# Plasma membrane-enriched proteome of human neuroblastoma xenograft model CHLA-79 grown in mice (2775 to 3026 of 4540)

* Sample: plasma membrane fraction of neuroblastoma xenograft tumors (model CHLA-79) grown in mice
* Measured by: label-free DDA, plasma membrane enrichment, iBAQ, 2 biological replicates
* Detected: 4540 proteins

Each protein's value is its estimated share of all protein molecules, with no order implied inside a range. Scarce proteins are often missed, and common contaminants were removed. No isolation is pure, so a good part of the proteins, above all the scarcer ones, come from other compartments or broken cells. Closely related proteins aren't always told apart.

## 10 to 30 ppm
* Angio-associated migratory cell protein (AAMP) [Q13685] [annotated in: cell membrane and cytoplasm]
* Phospholipid-transporting ATPase ABCA1 (ABCA1) [O95477] [annotated in: cell membrane and endosome]
* Monoacylglycerol lipase ABHD6 (ABHD6) [Q9BV23] [annotated in: late endosome membrane and lysosome]
* Actin-binding LIM protein 1 (ABLIM1) [O14639] [annotated in: cytoplasm and cytoskeleton]
* Acetyl-CoA carboxylase 1 (ACACA) [Q13085] [annotated in: cytoplasm and cytosol]
* Complex I assembly factor ACAD9, mitochondrial (ACAD9) [Q9H845] [annotated in: mitochondrion]
* Acetyl-CoA acetyltransferase, mitochondrial (ACAT1) [P24752] [annotated in: mitochondrion]
* Acyl-CoA-binding domain-containing protein 7 (ACBD7) [Q8N6N7]
* Activin receptor type-1 (ACVR1) [Q04771] [annotated in: membrane]
* Disintegrin and metalloproteinase domain-containing protein 22 (ADAM22) [Q9P0K1] [annotated in: cell membrane and cell projection]
* Protein argonaute-2 (AGO2) [Q9UKV8] [annotated in: cytoplasm and p-body]
* Aflatoxin B1 aldehyde reductase member 2 (AKR7A2/AKR7L) [O43488] [annotated in: mitochondrion and Golgi]
* ALK tyrosine kinase receptor (ALK) [Q9UM73] [annotated in: cell membrane]
* Alsin (ALS2) [Q96Q42]
* E3 ubiquitin-protein ligase AMFR (AMFR) [Q9UKV5] [annotated in: endoplasmic reticulum]
* Angiopoietin-related protein 2 (ANGPTL2) [Q9UKU9] [annotated in: secreted]
* Ankyrin repeat and MYND domain-containing protein 2 (ANKMY2) [Q8IV38] [annotated in: cell projection and cilium]
* LisH domain-containing protein ARMC9 (ARMC9) [Q7Z3E5] [annotated in: cytoplasm and cytoskeleton]
* Protein ARV1 (ARV1) [Q9H2C2] [annotated in: endoplasmic reticulum]
* Aspartyl/asparaginyl beta-hydroxylase (ASPH) [Q12797] [annotated in: endoplasmic reticulum and sarcoplasmic reticulum membrane]
* Autophagy-related protein 9A (ATG9A) [Q7Z3C6] [annotated in: preautophagosomal structure membrane and cytoplasmic vesicle]
* N-acetyllactosaminide beta-1,3-N-acetylglucosaminyltransferase 2 (B3GNT2) [Q9NY97] [annotated in: Golgi]
* Butyrophilin subfamily 3 member A3 (BTN3A3/BTN3A2) [O00478] [annotated in: cell membrane]
* Calcium/calmodulin-dependent protein kinase type IV (CAMK4) [Q16566] [annotated in: cytoplasm and nucleus]
* Macrophage-capping protein (CAPG) [P40121] [annotated in: nucleus and cytoplasm]
* Calpain-1 catalytic subunit (CAPN1) [P07384] [annotated in: cytoplasm and cell membrane]
* Histone-arginine methyltransferase CARM1 (CARM1) [Q86X55] [annotated in: nucleus and cytoplasm]
* Coiled-coil domain-containing protein 124 (CCDC124) [Q96CT7] [annotated in: cytoplasm and cytoskeleton]
* Coiled-coil domain-containing protein 85C (CCDC85C) [A6NKD9] [annotated in: cell junction and tight junction]
* CUGBP Elav-like family member 3 (CELF3) [Q5SZQ8] [annotated in: nucleus and cytoplasm]
* Cadherin EGF LAG seven-pass G-type receptor 2 (CELSR2) [Q9HCU4] [annotated in: cell membrane]
* Conserved oligomeric Golgi complex subunit 2 (COG2) [Q14746] [annotated in: Golgi]
* Cytochrome c oxidase subunit 7C, mitochondrial (COX7C) [P15954] [annotated in: mitochondrion]
* Cellular retinoic acid-binding protein 2 (CRABP2) [P29373] [annotated in: cytoplasm and endoplasmic reticulum]
* CTD nuclear envelope phosphatase 1 (CTDNEP1) [O95476] [annotated in: endoplasmic reticulum and nucleus]
* Collagen triple helix repeat-containing protein 1 (CTHRC1) [Q96CG8] [annotated in: secreted and extracellular space]
* NADPH oxidase 2 (CYBB) [P04839] [annotated in: cell membrane]
* Cytoplasmic FMR1-interacting protein 2 (CYFIP2) [Q96F07] [annotated in: cytoplasm and nucleus]
* DAZ-associated protein 1 (DAZAP1) [Q96EP5] [annotated in: cytoplasm and nucleus]
* Deoxycytidine kinase (DCK) [P27707] [annotated in: nucleus]
* dCTP pyrophosphatase 1 (DCTPP1) [Q9H773] [annotated in: mitochondrion and nucleus]
* Epithelial discoidin domain-containing receptor 1 (DDR1) [Q08345] [annotated in: cell membrane and secreted]
* Protein DEK (DEK) [P35659] [annotated in: nucleus]
* Diacylglycerol O-acyltransferase 1 (DGAT1) [O75907] [annotated in: endoplasmic reticulum]
* Dihydroorotate dehydrogenase (quinone), mitochondrial (DHODH) [Q02127] [annotated in: mitochondrion]
* ATP-dependent RNA helicase DHX30 (DHX30) [Q7L2E3] [annotated in: cytoplasm and mitochondrion]
* Divergent protein kinase domain 1A (DIPK1A) [Q5T7M9] [annotated in: endoplasmic reticulum]
* Disks large-associated protein 4 (DLGAP4) [Q9Y2H0] [annotated in: membrane]
* DnaJ homolog subfamily A member 3, mitochondrial (DNAJA3) [Q96EY1] [annotated in: mitochondrion and cytoplasm]
* DnaJ homolog subfamily B member 9 (DNAJB9) [Q9UBS3] [annotated in: endoplasmic reticulum]
* DNA (cytosine-5)-methyltransferase 1 (DNMT1) [P26358] [annotated in: nucleus]
* Dolichol kinase (DOLK) [Q9UPQ8] [annotated in: endoplasmic reticulum]
* Dystonin (DST) [Q03001] [annotated in: cytoplasm and cytoskeleton]
* Proteasome adapter and scaffold protein ECM29 (ECPAS) [Q5VYK3] [annotated in: endoplasmic reticulum and endosome]
* Protein ECT2 (ECT2) [Q9H8V3] [annotated in: nucleus and cytoplasm]
* ER degradation-enhancing alpha-mannosidase-like protein 3 (EDEM3) [Q9BZQ6] [annotated in: endoplasmic reticulum]
* Elongator complex protein 2 (ELP2) [Q6IA86] [annotated in: cytoplasm and nucleus]
* Ectonucleoside triphosphate diphosphohydrolase 4 (ENTPD4) [Q9Y227] [annotated in: cytoplasmic vesicle and autophagosome membrane]
* Endoplasmic reticulum-Golgi intermediate compartment protein 2 (ERGIC2) [Q96RQ1] [annotated in: endoplasmic reticulum and Golgi]
* Persulfide dioxygenase ETHE1, mitochondrial (ETHE1) [O95571] [annotated in: cytoplasm and nucleus]
* Exocyst complex component 5 (EXOC5) [O00471] [annotated in: cytoplasm and midbody]
* Exosome complex component RRP42 (EXOSC7) [Q15024] [annotated in: nucleus and nucleolus]
* Exostosin-2 (EXT2) [Q93063] [annotated in: Golgi and endoplasmic reticulum]
* Gastrotropin (FABP6) [P51161] [annotated in: cytoplasm and membrane]
* Protein FAM3A (FAM3A) [P98173] [annotated in: secreted]
* Protein FAM50A (FAM50A) [Q14320] [annotated in: nucleus]
* rRNA 2'-O-methyltransferase fibrillarin (FBL) [P22087] [annotated in: nucleus and nucleolus]
* Peptidyl-prolyl cis-trans isomerase FKBP7 (FKBP7) [Q9Y680] [annotated in: endoplasmic reticulum]
* Alpha-ketoglutarate-dependent dioxygenase FTO (FTO) [Q9C0B1] [annotated in: nucleus and cytoplasm]
* RNA-binding protein FXR1 (FXR1) [P51114] [annotated in: cytoplasm and cytoplasmic ribonucleoprotein granule]
* Gem-associated protein 7 (GEMIN7) [Q9H840] [annotated in: nucleus and nucleoplasm]
* Glucose-induced degradation protein 8 homolog (GID8) [Q9NWU2] [annotated in: cytoplasm and nucleus]
* Guanine nucleotide-binding protein subunit alpha-14 (GNA14) [O95837]
* G protein-coupled receptor kinase 6 (GRK6) [P43250] [annotated in: membrane]
* General transcription factor 3C polypeptide 3 (GTF3C3) [Q9Y5Q9] [annotated in: nucleus]
* Histone deacetylase 2 (HDAC2) [Q92769] [annotated in: nucleus and cytoplasm]
* Haloacid dehalogenase-like hydrolase domain-containing protein 2 (HDHD2) [Q9H0R4]
* Heterogeneous nuclear ribonucleoprotein F (HNRNPF) [P52597] [annotated in: nucleus and nucleoplasm]
* Protein Hook homolog 3 (HOOK3) [Q86VS8] [annotated in: cytoplasm and cytoskeleton]
* Integrin alpha-5 (ITGA5) [P08648] [annotated in: cell membrane and cell junction]
* Voltage-gated potassium channel subunit beta-2 (KCNAB2) [Q13303] [annotated in: cytoplasm and membrane]
* Kinesin-like protein KIF26B (KIF26B) [Q2KJY2] [annotated in: cytoplasm and cytoskeleton]
* DNA ligase 3 (LIG3) [P49916] [annotated in: mitochondrion and nucleus]
* Lon protease homolog, mitochondrial (LONP1) [P36776] [annotated in: mitochondrion]
* Leucine-rich repeat-containing protein 40 (LRRC40) [Q9H9A6]
* Volume-regulated anion channel subunit LRRC8B (LRRC8B) [Q6P9F7] [annotated in: cell membrane and endoplasmic reticulum]
* Cell growth-regulating nucleolar protein (LYAR) [Q9NX58] [annotated in: nucleus and nucleolus]
* Melanoma-associated antigen 1 (MAGEA1) [P43355] [annotated in: cytoplasm and nucleus]
* m-AAA protease-interacting protein 1, mitochondrial (MAIP1) [Q8WWC4] [annotated in: mitochondrion]
* Mannosyl-oligosaccharide 1,2-alpha-mannosidase IA (MAN1A1) [P33908] [annotated in: Golgi]
* Alpha-mannosidase 2x (MAN2A2) [P49641] [annotated in: Golgi]
* Microtubule-associated protein RP/EB family member 3 (MAPRE3) [Q9UPY8] [annotated in: cytoplasm and cytoskeleton]
* NAD-dependent malic enzyme, mitochondrial (ME2) [P23368] [annotated in: mitochondrion]
* Methionine aminopeptidase 2 (METAP2) [P50579] [annotated in: cytoplasm]
* Protein-L-histidine N-pros-methyltransferase (METTL9) [Q9H1A3] [annotated in: endoplasmic reticulum and mitochondrion]
* Calcium uptake protein 2, mitochondrial (MICU2) [Q8IYU8] [annotated in: mitochondrion]
* DNA mismatch repair protein Mlh1 (MLH1) [P40692] [annotated in: nucleus and chromosome]
* Protein AF1q (MLLT11) [Q13015] [annotated in: nucleus and cytoplasm]
* Mpv17-like protein 2 (MPV17L2) [Q567V2] [annotated in: membrane and mitochondrion]
* Large ribosomal subunit protein uL22m (MRPL22) [Q9NWU5] [annotated in: mitochondrion]
* Large ribosomal subunit protein mL38 (MRPL38) [Q96DV4] [annotated in: mitochondrion]
* Large ribosomal subunit protein bL9m (MRPL9) [Q9BYD2] [annotated in: mitochondrion]
* Mitotic-spindle organizing protein 2B (MZT2B/MZT2A) [Q6NZ67] [annotated in: cytoplasm and cytoskeleton]
* Natural cytotoxicity triggering receptor 3 ligand 1 (NCR3LG1) [Q68D85] [annotated in: cell membrane]
* Protein NDRG2 (NDRG2) [Q9UN36] [annotated in: cytoplasm and perinuclear region]
* Bifunctional heparan sulfate N-deacetylase/N-sulfotransferase 1 (NDST1) [P52848] [annotated in: Golgi]
* NADH dehydrogenase [ubiquinone] 1 beta subcomplex subunit 7 (NDUFB7) [P17568] [annotated in: mitochondrion]
* Negative elongation factor B (NELFB) [Q8WX92] [annotated in: nucleus]
* Nuclear pore complex protein Nup160 (NUP160) [Q12769] [annotated in: nucleus and nuclear pore complex]
* Nucleoporin NUP188 (NUP188) [Q5SRE5] [annotated in: nucleus and nuclear pore complex]
* Nucleoporin NUP35 (NUP35) [Q8NFH5] [annotated in: nucleus and nuclear pore complex]
* Mitochondrial inner membrane protein OXA1L (OXA1L) [Q15070] [annotated in: mitochondrion]
* Serine/threonine-protein kinase PAK 1 (PAK1) [Q13153] [annotated in: cytoplasm and cell junction]
* Protocadherin beta-10 (PCDHB10) [Q9UN67] [annotated in: cell membrane]
* Choline-phosphate cytidylyltransferase A (PCYT1A) [P49585] [annotated in: cytoplasm and cytosol]
* Pyruvate dehydrogenase E1 component subunit alpha, somatic form, mitochondrial (PDHA1) [P08559] [annotated in: mitochondrion]
* Paired mesoderm homeobox protein 2B (PHOX2B) [Q99453] [annotated in: nucleus]
* Membrane-associated tyrosine- and threonine-specific cdc2-inhibitory kinase (PKMYT1) [Q99640] [annotated in: endoplasmic reticulum and Golgi]
* 1-phosphatidylinositol 4,5-bisphosphate phosphodiesterase gamma-1 (PLCG1) [P19174] [annotated in: cell projection and lamellipodium]
* Plexin-A3 (PLXNA3) [P51805] [annotated in: cell membrane]
* DNA-directed RNA polymerase II subunit RPB2 (POLR2B) [P30876] [annotated in: nucleus]
* DNA-directed RNA polymerases I, II, and III subunit RPABC5 (POLR2L) [P62875] [annotated in: nucleus and nucleolus]
* Serum paraoxonase/arylesterase 1 (PON1) [P27169] [annotated in: secreted and extracellular space]
* 5'-AMP-activated protein kinase subunit beta-1 (PRKAB1) [Q9Y478]
* cAMP-dependent protein kinase type II-alpha regulatory subunit (PRKAR2A) [P13861] [annotated in: cytoplasm and cell membrane]
* Interferon-inducible double-stranded RNA-dependent protein kinase activator A (PRKRA) [O75569] [annotated in: cytoplasm and perinuclear region]
* U4/U6 small nuclear ribonucleoprotein Prp31 (PRPF31) [Q8WWY3] [annotated in: nucleus and cajal body]
* Prostamide/prostaglandin F synthase (PRXL2B) [Q8TBF2] [annotated in: cytoplasm and cytosol]
* Prostaglandin F2 receptor negative regulator (PTGFRN) [Q9P2B2] [annotated in: endoplasmic reticulum and Golgi]
* Ras-related protein Rab-11A (RAB11A) [P62491] [annotated in: cell membrane and endosome membrane]
* Ras-related protein Rab-9B (RAB9B) [Q9NP90] [annotated in: cell membrane and cytoplasmic vesicle]
* RNA-binding protein 42 (RBM42) [Q9BTD8] [annotated in: nucleus and cytoplasm]
* Transcription factor p65 (RELA) [Q04206] [annotated in: nucleus and cytoplasm]
* Regulator of G-protein signaling 17 (RGS17) [Q9UGC6] [annotated in: membrane and synapse]
* Regulator of G-protein signaling 19 (RGS19) [P49795] [annotated in: membrane]
* Regulator of G-protein signaling 4 (RGS4) [P49798]
* Rho-related GTP-binding protein RhoJ (RHOJ) [Q9H4E5] [annotated in: cell membrane]
* RNA-binding protein RO60 (RO60) [P10155] [annotated in: cytoplasm]
* Ribosomal protein S6 kinase alpha-3 (RPS6KA3) [P51812] [annotated in: nucleus and cytoplasm]
* RRP12-like protein (RRP12) [Q5JTH9] [annotated in: nucleus and nucleolus]
* Ribosome biogenesis regulatory protein homolog (RRS1) [Q15050] [annotated in: nucleus and nucleolus]
* Retrotransposon Gag-like protein 8A (RTL8A/RTL8B/RTL8C) [Q9BWD3]
* RUN domain-containing protein 3A (RUNDC3A) [Q59EK9]
* U4/U6.U5 tri-snRNP-associated protein 1 (SART1) [O43290] [annotated in: nucleus]
* Protein SDA1 homolog (SDAD1) [Q9NVU7] [annotated in: nucleus and nucleolus]
* Protein transport protein Sec24B (SEC24B) [O95487] [annotated in: cytoplasmic vesicle and copii-coated vesicle membrane]
* Septin-5 (SEPTIN5) [Q99719] [annotated in: cytoplasm and cytoskeleton]
* Seizure 6-like protein (SEZ6L) [Q9BYH1] [annotated in: endoplasmic reticulum]
* Natural resistance-associated macrophage protein 2 (SLC11A2) [P49281] [annotated in: early endosome membrane and apical cell membrane]
* Organic cation/carnitine transporter 2 (SLC22A5) [O76082] [annotated in: cell membrane and apical cell membrane]
* Mitochondrial ornithine transporter 1 (SLC25A15) [Q9Y619] [annotated in: mitochondrion]
* Mitochondrial S-adenosylmethionine carrier protein (SLC25A26) [Q70HW3] [annotated in: mitochondrion]
* Equilibrative nucleoside transporter 4 (SLC29A4) [Q7RTT9] [annotated in: cell membrane and apical cell membrane]
* Zinc transporter ZIP11 (SLC39A11) [Q8N1S5] [annotated in: cell membrane and nucleus]
* Equilibrative nucleobase transporter 1 (SLC43A3) [Q8NBI5] [annotated in: basolateral cell membrane]
* SWI/SNF-related matrix-associated actin-dependent regulator of chromatin subfamily A member 5 (SMARCA5) [O60264] [annotated in: nucleus and chromosome]
* Structural maintenance of chromosomes protein 3 (SMC3) [Q9UQE7] [annotated in: nucleus and chromosome]
* Sphingomyelin phosphodiesterase 2 (SMPD2) [O60906] [annotated in: cell membrane]
* Sphingomyelin phosphodiesterase 4 (SMPD4) [Q9NXE4] [annotated in: endoplasmic reticulum and Golgi]
* Synaptosomal-associated protein 29 (SNAP29) [O95721] [annotated in: cytoplasm and Golgi]
* Small nuclear ribonucleoprotein Sm D2 (SNRPD2) [P62316] [annotated in: cytoplasm and cytosol]
* Small nuclear ribonucleoprotein-associated protein N (SNRPN/SNRPB) [P63162] [annotated in: nucleus]
* Signal peptide peptidase-like 2B (SPPL2B) [Q8TCT7] [annotated in: cell membrane and Golgi]
* SRSF protein kinase 2 (SRPK2) [P78362] [annotated in: cytoplasm and nucleus]
* Serine/arginine-rich splicing factor 10 (SRSF10) [O75494] [annotated in: nucleus and cytoplasm]
* STE20/SPS1-related proline-alanine-rich protein kinase (STK39) [Q9UEW8] [annotated in: cytoplasm and nucleus]
* SUN domain-containing ossification factor (SUCO) [Q9UBS9] [annotated in: rough endoplasmic reticulum membrane]
* SUN domain-containing protein 1 (SUN1) [O94901] [annotated in: nucleus]
* Synaptogyrin-1 (SYNGR1) [O43759] [annotated in: cytoplasmic vesicle and secretory vesicle]
* Transcription initiation factor TFIID subunit 10 (TAF10) [Q12962] [annotated in: nucleus]
* TBC1 domain family member 20 (TBC1D20) [Q96BZ9] [annotated in: membrane]
* Tubulin-specific chaperone E (TBCE) [Q15813] [annotated in: cytoplasm and cytoskeleton]
* FAST kinase domain-containing protein 4 (TBRG4) [Q969Z0] [annotated in: mitochondrion]
* Teneurin-4 (TENM4) [Q6N022] [annotated in: cell membrane and cell projection]
* Transforming growth factor beta-1 proprotein (TGFB1) [P01137] [annotated in: secreted and extracellular space]
* Mitochondrial import inner membrane translocase subunit Tim10 (TIMM10) [P62072] [annotated in: mitochondrion]
* Protein TMED8 (TMED8) [Q6PL24]
* Tomoregulin-1 (TMEFF1) [Q8IYR6] [annotated in: cell membrane]
* Transmembrane protein 104 (TMEM104) [Q8NE00] [annotated in: membrane]
* Transmembrane protein 121B (TMEM121B) [Q9BXQ6]
* E3 ubiquitin-protein ligase TM129 (TMEM129) [A0AVI4] [annotated in: endoplasmic reticulum]
* Transmembrane protein 145 (TMEM145) [Q8NBT3] [annotated in: membrane]
* Osmosensitive cation channel TMEM63C (TMEM63C) [Q9P1W3] [annotated in: endoplasmic reticulum and cell membrane]
* Thiol S-methyltransferase TMT1A (TMT1A) [Q9H8H3] [annotated in: lipid droplet and endoplasmic reticulum]
* EKC/KEOPS complex subunit TP53RK (TP53RK) [Q96S44] [annotated in: cytoplasm and nucleus]
* Two pore channel protein 1 (TPCN1) [Q9ULQ1] [annotated in: lysosome and endosome membrane]
* Nucleoprotein TPR (TPR) [P12270] [annotated in: nucleus and nuclear pore complex]
* Protein-tyrosine sulfotransferase 1 (TPST1) [O60507] [annotated in: Golgi]
* Trafficking protein particle complex subunit 5 (TRAPPC5) [Q8IUR0] [annotated in: Golgi and endoplasmic reticulum]
* Tuberin (TSC2) [P49815] [annotated in: lysosome and cytoplasm]
* Tetratricopeptide repeat protein 17 (TTC17) [Q96AE7] [annotated in: cytoplasm and cell membrane]
* TELO2-interacting protein 1 homolog (TTI1) [O43156] [annotated in: cytoplasm]
* Dolichyl-diphosphooligosaccharide--protein glycosyltransferase subunit TUSC3 (TUSC3) [Q13454] [annotated in: endoplasmic reticulum]
* E3 ubiquitin-protein ligase UBR4 (UBR4) [Q5T4S7] [annotated in: cytoplasm and cytoskeleton]
* Serine/threonine-protein kinase ULK3 (ULK3) [Q6PHR2] [annotated in: cytoplasm]
* Netrin receptor UNC5A (UNC5A) [Q6ZN44] [annotated in: cell membrane and membrane raft]
* Protein unc-93 homolog B1 (UNC93B1) [Q9H1C4] [annotated in: endoplasmic reticulum and endosome]
* Uroporphyrinogen decarboxylase (UROD) [P06132] [annotated in: cytoplasm and cytosol]
* UDP-glucuronic acid decarboxylase 1 (UXS1) [Q8NBZ7] [annotated in: Golgi]
* Intermembrane lipid transfer protein VPS13C (VPS13C) [Q709C8] [annotated in: mitochondrion and lipid droplet]
* Vacuolar protein sorting-associated protein 26B (VPS26B) [Q4G0F5] [annotated in: cytoplasm and membrane]
* Serine/threonine-protein kinase WNK1 (WNK1) [Q9H4A3] [annotated in: cytoplasm and nucleus]

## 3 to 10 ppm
* Sarcoplasmic/endoplasmic reticulum calcium ATPase regulator ARLN (ARLN) [Q8WVX3] [annotated in: endoplasmic reticulum]
* Armadillo repeat-containing protein 6 (ARMC6) [Q6NXE6]
* Voltage-dependent L-type calcium channel subunit beta-3 (CACNB3) [P54284] [annotated in: cytoplasm]
* Coiled-coil domain-containing protein 32 (CCDC32) [Q9BV29] [annotated in: membrane and coated pit]
* Probable ATP-dependent RNA helicase DDX49 (DDX49) [Q9Y6V7] [annotated in: nucleus and nucleolus]
* F-box only protein 41 (FBXO41) [Q8TF61]
* Tyrosine-protein kinase Fyn (FYN) [P06241] [annotated in: cytoplasm and nucleus]
* Histone H1.3 (H1-3) [P16402] [annotated in: nucleus and chromosome]
* Kinesin-like protein KIF1A (KIF1A) [Q12756] [annotated in: cytoplasm and cytoskeleton]
* Methyl-CpG-binding domain protein 3 (MBD3) [O95983] [annotated in: nucleus and chromosome]
* [F-actin]-monooxygenase MICAL1 (MICAL1) [Q8TDZ2] [annotated in: cytoplasm and cytoskeleton]
* Metastasis-associated protein MTA2 (MTA2) [O94776] [annotated in: nucleus]
* Mitochondrial fission regulator 1-like (MTFR1L) [Q9H019] [annotated in: mitochondrion]
* Phosphatidylinositol-3-phosphate phosphatase MTMR1 (MTMR1) [Q13613] [annotated in: cell membrane and cytoplasm]
* Unconventional myosin-Va (MYO5A) [Q9Y4I1]
* Nuclear pore complex protein Nup85 (NUP85) [Q9BW27] [annotated in: nucleus and nuclear pore complex]
* Protein O-GlcNAcase (OGA) [O60502] [annotated in: nucleus and cytoplasm]
* Endoplasmic reticulum protein SC65 (P3H4) [Q92791] [annotated in: endoplasmic reticulum]
* PRKC apoptosis WT1 regulator protein (PAWR) [Q96IZ0] [annotated in: cytoplasm and nucleus]
* Plexin-B1 (PLXNB1) [O43157] [annotated in: cell membrane and secreted]
* GDP-fucose protein O-fucosyltransferase 2 (POFUT2) [Q9Y2G5] [annotated in: endoplasmic reticulum and Golgi]
* Protein O-glucosyltransferase 3 (POGLUT3) [Q7Z4H8] [annotated in: endoplasmic reticulum]
* DNA polymerase nu (POLN) [Q7Z5Q5] [annotated in: nucleus]
* Receptor-type tyrosine-protein phosphatase delta (PTPRD) [P23468] [annotated in: membrane]
* Poly(U)-binding-splicing factor PUF60 (PUF60) [Q9UHX1] [annotated in: nucleus]
* Transcriptional regulator QRICH1 (QRICH1) [Q2TAL8] [annotated in: nucleus and cytoplasm]
* Rab-like protein 3 (RABL3) [Q5HYI8]
* E3 SUMO-protein ligase RanBP2 (RANBP2) [P49792] [annotated in: nucleus and nuclear pore complex]
* RNA-binding protein 14 (RBM14) [Q96PK6] [annotated in: nucleus and nucleolus]
* RNA-binding protein 4 (RBM4) [Q9BWF3] [annotated in: nucleus and nucleolus]
* Reticulocalbin-3 (RCN3) [Q96D15] [annotated in: endoplasmic reticulum]
* Rho-related BTB domain-containing protein 3 (RHOBTB3) [O94955] [annotated in: Golgi]
* Chaperone Ric-8B (RIC8B) [Q9NVN3] [annotated in: cytoplasm and cell cortex]
* Regulator of microtubule dynamics protein 1 (RMDN1) [Q96DB5] [annotated in: cytoplasm and cytoskeleton]
* Septin-8 (SEPTIN8) [Q92599] [annotated in: cytoplasm and cytoskeleton]
* SID1 transmembrane family member 2 (SIDT2) [Q8NBJ9] [annotated in: lysosome and cell membrane]
* SWI/SNF-related matrix-associated actin-dependent regulator of chromatin subfamily A member 4 (SMARCA4) [P51532] [annotated in: nucleus]
* Squalene monooxygenase (SQLE) [Q14534] [annotated in: microsome membrane and endoplasmic reticulum]
* Serine/threonine-protein kinase 4 (STK4) [Q13043] [annotated in: cytoplasm and nucleus]
* Syntaxin-binding protein 5-like (STXBP5L) [Q9Y2K9] [annotated in: cytoplasm and cell membrane]
* Sulfite oxidase, mitochondrial (SUOX) [P51687] [annotated in: mitochondrion]
* Synapse-associated protein 1 (SYAP1) [Q96A49] [annotated in: cytoplasm and perinuclear region]
* Tumor necrosis factor receptor superfamily member 10C (TNFRSF10C) [O14798] [annotated in: cell membrane]
* TP53-regulated inhibitor of apoptosis 1 (TRIAP1) [O43715] [annotated in: mitochondrion]
* Golgi apparatus membrane protein TVP23 homolog B (TVP23B/TVP23C) [Q9NYZ1] [annotated in: membrane]
* Ubiquitin-conjugating enzyme E2 variant 2 (UBE2V2) [Q15819]
* Vacuolar protein sorting-associated protein 11 homolog (VPS11) [Q9H270] [annotated in: endosome and late endosome membrane]
* Protein YIPF4 (YIPF4) [Q9BSR8] [annotated in: Golgi]
* Palmitoyltransferase ZDHHC5 (ZDHHC5) [Q9C0B5] [annotated in: cell membrane and synapse]
* Zinc finger protein with KRAB and SCAN domains 1 (ZKSCAN1) [P17029] [annotated in: nucleus]